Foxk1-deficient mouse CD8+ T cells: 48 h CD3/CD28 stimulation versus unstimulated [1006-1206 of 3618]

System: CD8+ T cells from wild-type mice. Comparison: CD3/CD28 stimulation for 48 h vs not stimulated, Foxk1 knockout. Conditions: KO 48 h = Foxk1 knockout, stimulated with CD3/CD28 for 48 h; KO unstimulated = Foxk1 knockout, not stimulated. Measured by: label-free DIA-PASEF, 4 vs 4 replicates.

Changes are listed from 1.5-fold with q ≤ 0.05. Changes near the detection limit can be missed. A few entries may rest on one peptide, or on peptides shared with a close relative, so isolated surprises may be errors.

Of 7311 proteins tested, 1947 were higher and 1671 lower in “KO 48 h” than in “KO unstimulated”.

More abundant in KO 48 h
gene name	description	fold change	replicates agreeing
Cenpk	Centromere protein K	3.2x	4/4
Smn1	Survival motor neuron protein	3.2x	4/4
G3bp1	Ras GTPase-activating protein-binding protein 1	3.2x	4/4
Rfc3	Replication factor C subunit 3	3.2x	4/4
Pabpc4	Polyadenylate-binding protein	3.1x	4/4
Pter	N-acetyltaurine hydrolase	3.1x	4/4
Prrc2b	Proline-rich coiled-coil 2B	3.1x	4/4
Dhps	Deoxyhypusine synthase	3.1x	4/4
Pola2	DNA polymerase alpha subunit B	3.1x	4/4
Mrpl20	Large ribosomal subunit protein bL20m	3.1x	4/4
Usp36	Ubiquitin carboxyl-terminal hydrolase 36	3.1x	4/4
Gtf3a	Transcription factor IIIA	3.1x	4/4
Il2rg	Cytokine receptor common subunit gamma	3.1x	4/4
Ammecr1	Nuclear protein AMMECR1	3.1x	4/4
Adgb	Androglobin	3.1x	3/3
Bst2	Bone marrow stromal antigen 2	3.1x	4/4
Myo5a	Unconventional myosin-Va	3.1x	4/4
Tnfrsf1b	Tumor necrosis factor receptor superfamily member 1B	3.1x	4/4
Usp45	Ubiquitin carboxyl-terminal hydrolase 45	3.1x	4/4
Irf1	Interferon regulatory factor 1	3.1x	4/4
Tor1aip2	Torsin-1A-interacting protein 2, isoform IFRG15	3.1x	4/4
Slc16a1	Monocarboxylate transporter 1	3.1x	4/4
Tmem181a	Transmembrane protein 181A	3.1x	4/4
Igtp	Immunity-related GTPase family M protein 3	3.1x	4/4
Cbx2	Chromobox protein homolog 2	3.1x	4/4
Zw10	Centromere/kinetochore protein zw10 homolog	3.1x	4/4
Fau	Ubiquitin-like FUBI-ribosomal protein eS30 fusion protein	3.1x	4/4
Dnmt1	DNA (cytosine-5)-methyltransferase 1	3.1x	4/4
Cox15	Heme A synthase COX15	3x	4/4
Slc25a33	Solute carrier family 25 member 33	3x	4/4
Gemin5	Gem nuclear organelle associated protein 5	3x	4/4
Spats2	Spermatogenesis-associated serine-rich protein 2	3x	4/4
Rfc5	Replication factor C subunit 5	3x	4/4
Ppat	Amidophosphoribosyltransferase	3x	4/4
Tmem131	Transmembrane protein 131	3x	4/4
Crlf2	Cytokine receptor-like factor 2	3x	4/4
Mtrr	5-methyltetrahydrofolate-homocysteine methyltransferase reductase	3x	4/4
Hivep3	Transcription factor HIVEP3	3x	4/4
Sfr1	Swi5-dependent recombination DNA repair protein 1 homolog	3x	4/4
Afg3l1	Mitochondrial inner membrane m-AAA protease component AFG3L1	3x	4/4
Vhl	von Hippel-Lindau disease tumor suppressor	3x	4/4
Mcm9	DNA helicase MCM9	3x	4/4
Mrps24	Small ribosomal subunit protein uS3m	3x	4/4
Nob1	RNA-binding protein NOB1	3x	4/4
Rel	Reticuloendotheliosis oncogene	3x	4/4
Tmem41b	Transmembrane protein 41B	3x	4/4
Caprin1	Caprin-1	3x	4/4
Pole3	DNA polymerase epsilon subunit 3	3x	4/4
Trmt13	tRNA:m(4)X modification enzyme TRM13 homolog	3x	4/4
Arid3a	AT-rich interactive domain-containing protein 3A	3x	4/4
Acaca	Acetyl-CoA carboxylase 1	3x	4/4
Eapp	E2F-associated phosphoprotein	3x	4/4
Rb1	Retinoblastoma-associated protein	3x	4/4
Rab39a	Ras-related protein Rab-39A	3x	4/4
Plaat3	Phospholipase A and acyltransferase 3	3x	4/4
Ube2q2	Ubiquitin-conjugating enzyme E2 Q2	2.9x	4/4
Armc5	Armadillo repeat-containing protein 5	2.9x	4/4
Foxp4	Forkhead box protein P4	2.9x	4/4
Aacs	Acetoacetyl-CoA synthetase	2.9x	4/4
Pcgf5	Polycomb group RING finger protein 5	2.9x	4/4
Tonsl	Tonsoku-like protein	2.9x	4/4
Aars1	Alanine--tRNA ligase, cytoplasmic	2.9x	4/4
Shq1	Protein SHQ1 homolog	2.9x	4/4
Memo1	Protein MEMO1	2.9x	4/4
Trub2	Pseudouridylate synthase TRUB2, mitochondrial	2.9x	4/4
Tti1	TELO2-interacting protein 1 homolog	2.9x	4/4
Hdlbp	Vigilin	2.9x	4/4
Atxn10	Ataxin-10	2.9x	4/4
Herc2	E3 ubiquitin-protein ligase HERC2	2.9x	4/4
Rbpj	Recombining binding protein suppressor of hairless	2.9x	4/4
Sdf4	45 kDa calcium-binding protein	2.9x	4/4
Twsg1	Twisted gastrulation protein homolog 1	2.9x	4/4
2700097O09Rik	RIKEN cDNA 2700097O09 gene	2.9x	4/4
Dohh	Deoxyhypusine hydroxylase	2.9x	4/4
Gm20671	phosphatidylserine decarboxylase	2.9x	4/4
Kct2	Keratinocyte-associated transmembrane protein 2	2.9x	4/4
Simc1	SUMO-interacting motif-containing protein 1	2.9x	3/3
Slc20a1	Sodium-dependent phosphate transporter 1	2.9x	4/4
Mrpl51	Large ribosomal subunit protein mL51	2.9x	4/4
Txlna	Alpha-taxilin	2.9x	4/4
Cdyl2	Chromodomain Y-like protein 2	2.9x	4/4
Mcm4	DNA replication licensing factor MCM4	2.9x	4/4
Nudt9	ADP-ribose pyrophosphatase, mitochondrial	2.8x	4/4
Rabgap1l	Rab GTPase-activating protein 1-like	2.8x	4/4
Tagap	T-cell activation Rho GTPase-activating protein	2.8x	4/4
Zcchc2	Zinc finger CCHC domain-containing protein 2	2.8x	4/4
Hectd1	E3 ubiquitin-protein ligase	2.8x	4/4
Osbpl3	Oxysterol-binding protein-related protein 3	2.8x	4/4
Klhdc2	Kelch domain-containing protein 2	2.8x	4/4
Pmm1	Phosphomannomutase 1	2.8x	4/4
Mvk	Mevalonate kinase	2.8x	4/4
Gan	Gigaxonin	2.8x	4/4
Smyd5	Protein-lysine N-trimethyltransferase SMYD5	2.8x	4/4
Anapc7	Anaphase-promoting complex subunit 7	2.8x	4/4
Lars1	Leucine--tRNA ligase, cytoplasmic	2.8x	4/4
Slc7a6	Y+L amino acid transporter 2	2.8x	4/4
Psenen	Gamma-secretase subunit PEN-2	2.8x	4/4
Rsl24d1	Probable ribosome biogenesis protein RLP24	2.8x	4/4
Klhdc4	Kelch domain containing 4	2.8x	4/4
Minpp1	Multiple inositol polyphosphate phosphatase 1	2.8x	4/4
Mcm6	DNA replication licensing factor MCM6	2.8x	4/4

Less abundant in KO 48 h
gene	description	fold change	replicates agreeing
Mppe1	Metallophosphoesterase 1	3x	4/4
Tmem192	Transmembrane protein 192	3x	4/4
Cln6	Ceroid-lipofuscinosis, neuronal 6	3x	4/4
Lgals9	Galectin-9	3x	4/4
Cyb5d2	Neuferricin	3x	4/4
Lta4h	Leukotriene A-4 hydrolase	3x	4/4
H2-Ab1	H-2 class II histocompatibility antigen, A beta chain	3x	4/4
Galns	N-acetylgalactosamine-6-sulfatase	3x	3/3
Ldhb	L-lactate dehydrogenase B chain	3x	4/4
Atp2a3	Calcium-transporting ATPase	3x	4/4
Traf3ip3	TRAF3 interacting protein 3	3x	4/4
Anxa11	Annexin A11	3x	4/4
Gimap1	GTPase, IMAP family member 1	3x	4/4
Syk	Tyrosine-protein kinase SYK	3x	4/4
Atox1	Copper transport protein ATOX1	3x	4/4
Cd247	T-cell surface glycoprotein CD3 zeta chain	3x	4/4
Znf672	Zinc finger protein 672	2.9x	4/4
Slc25a11	Mitochondrial 2-oxoglutarate/malate carrier protein	2.9x	4/4
Pml	Protein PML	2.9x	4/4
Myl6	Myosin light polypeptide 6	2.9x	4/4
Sh3pxd2a	SH3 and PX domain-containing protein 2A	2.9x	4/4
Acads	Short-chain specific acyl-CoA dehydrogenase, mitochondrial	2.9x	4/4
Sub1	Activated RNA polymerase II transcriptional coactivator p15	2.9x	4/4
Xaf1	XIAP-associated factor 1	2.9x	4/4
Rab11a/Rab11b	Ras-related protein Rab-11A	2.9x	4/4
Tnfrsf14	Tumor necrosis factor receptor superfamily, member 14 (herpesvirus entry mediator)	2.9x	2/2
Znf346	Zinc finger protein 346	2.9x	4/4
Oas1a	2'-5'-oligoadenylate synthase 1A	2.9x	3/3
Poll	DNA polymerase lambda	2.9x	4/4
Aak1	AP2-associated protein kinase 1	2.9x	4/4
Akr1c13	Aldo-keto reductase family 1 member C13	2.9x	4/4
Rere	Arginine-glutamic acid dipeptide repeats protein	2.9x	3/3
P2rx4	ATP receptor	2.9x	4/4
Esyt2	Extended synaptotagmin-2	2.9x	4/4
Ctsw	Cathepsin W	2.9x	4/4
Akr1b1	Aldo-keto reductase family 1 member B1	2.9x	4/4
Rcn3	Reticulocalbin-3	2.9x	4/4
Anp32a	Acidic leucine-rich nuclear phosphoprotein 32 family member A	2.9x	4/4
Acp6	Lysophosphatidic acid phosphatase type 6	2.9x	4/4
Itpkb	Kinase	2.9x	4/4
Dapl1	Death-associated protein-like 1	2.9x	4/4
Thtpa	Thiamine-triphosphatase	2.9x	3/3
Abhd16a	Phosphatidylserine lipase ABHD16A	2.9x	4/4
Nudt14	Uridine diphosphate glucose pyrophosphatase NUDT14	2.9x	4/4
Stx7	Syntaxin-7	2.9x	4/4
Aamdc	Mth938 domain-containing protein	2.8x	4/4
Lgals3bp	Galectin-3-binding protein	2.8x	4/4
Cisd2	CDGSH iron-sulfur domain-containing protein 2	2.8x	4/4
Ctsb	Cathepsin B	2.8x	4/4
Nfyc	Nuclear transcription factor Y subunit gamma	2.8x	4/4
Arhgap26	Rho GTPase-activating protein 26	2.8x	4/4
Ly6c2	Lymphocyte antigen 6C2	2.8x	4/4
Hpcal1	Hippocalcin-like protein 1	2.8x	4/4
Hsdl1	Inactive hydroxysteroid dehydrogenase-like protein 1	2.8x	4/4
Tecpr1	Tectonin beta-propeller repeat-containing protein 1	2.8x	4/4
Twf2	Twinfilin-2	2.8x	4/4
Gimap7	GTPase, IMAP family member 7	2.8x	4/4
Irf9	Interferon regulatory factor 9	2.8x	4/4
Sptbn1	Spectrin beta chain, non-erythrocytic 1	2.8x	4/4
Galm	Galactose mutarotase	2.8x	4/4
Ppp3ca	Protein phosphatase 3 catalytic subunit alpha	2.8x	4/4
Pnkp	Polynucleotide kinase 3'- phosphatase	2.8x	4/4
Rfx5	DNA-binding protein Rfx5	2.8x	4/4
Ca1	Carbonic anhydrase 1	2.8x	2/2
Stx2	Syntaxin-2	2.8x	2/2
Dhx58	ATP-dependent RNA helicase DHX58	2.8x	4/4
Cyria	CYFIP-related Rac1 interactor A	2.8x	4/4
Nherf1	Na(+)/H(+) exchange regulatory cofactor NHE-RF1	2.8x	4/4
Bbc3	Bcl-2-binding component 3	2.8x	2/2
Slc25a24	Mitochondrial adenyl nucleotide antiporter SLC25A24	2.8x	4/4
Gstp1	Glutathione S-transferase P 1	2.8x	4/4
Pdk1	[Pyruvate dehydrogenase (acetyl-transferring)] kinase isozyme 1, mitochondrial	2.8x	4/4
Lysmd3	LysM and putative peptidoglycan-binding domain-containing protein 3	2.8x	2/2
Strn	Striatin	2.8x	4/4
Ddx17	Probable ATP-dependent RNA helicase DDX17	2.8x	4/4
Dock2	Dedicator of cytokinesis protein 2	2.8x	4/4
Idh2	Isocitrate dehydrogenase [NADP], mitochondrial	2.8x	4/4
Rdh14	Retinol dehydrogenase 14	2.8x	4/4
Gpd1l	Glycerol-3-phosphate dehydrogenase 1-like protein	2.8x	4/4
Abca7	ATP-binding cassette sub-family A member 7	2.8x	4/4
Rsl1	Regulator of sex limited protein 1	2.8x	3/3
Tbcel	Tubulin-specific chaperone cofactor E-like protein	2.8x	4/4
Acot2	Acyl-coenzyme A thioesterase 2, mitochondrial	2.8x	4/4
Msn	Moesin	2.8x	4/4
Amdhd2	N-acetylglucosamine-6-phosphate deacetylase	2.8x	4/4
Chd3	DNA helicase	2.8x	4/4
Xdh	Xanthine dehydrogenase/oxidase	2.8x	4/4
Dctn3	Dynactin subunit 3	2.8x	4/4
Cep20	Centrosomal protein 20	2.8x	4/4
Itprip	Inositol 1,4,5-trisphosphate receptor-interacting protein	2.8x	4/4
Nlrx1	NLR family member X1	2.7x	2/2
Mettl26	Methyltransferase-like 26	2.7x	4/4
Xpc	DNA repair protein complementing XP-C cells homolog	2.7x	4/4
Nucks1	Nuclear ubiquitous casein and cyclin-dependent kinase substrate 1	2.7x	4/4
Ldlrap1	Low density lipoprotein receptor adapter protein 1	2.7x	4/4
Pdlim1	PDZ and LIM domain protein 1	2.7x	4/4
Tcp11l2	T-complex protein 11-like protein 2	2.7x	4/4
Arpc5	Actin-related protein 2/3 complex subunit 5	2.7x	4/4
Stim1	Stromal interaction molecule 1	2.7x	4/4
Eif4a2	Eukaryotic initiation factor 4A-II	2.7x	4/4